**C1H1orf146 BTB/POZ domain-containing protein 8, Macaca mulatta [F7EVT9]**

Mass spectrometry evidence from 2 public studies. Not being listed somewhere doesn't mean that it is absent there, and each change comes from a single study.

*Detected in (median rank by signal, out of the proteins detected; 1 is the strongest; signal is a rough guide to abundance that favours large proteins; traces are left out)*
supramarginal gyrus [no. 1600 of 6200 (1 study)]
frontal pole [no. 2100 of 6000 (1 study)]
superior temporal gyrus [no. 2100 of 6000 (1 study)]

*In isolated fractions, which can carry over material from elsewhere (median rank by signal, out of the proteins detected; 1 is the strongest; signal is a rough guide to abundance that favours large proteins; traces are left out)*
prefrontal cortex, heat-stable fraction [no. 51 of 1200 (1 study)]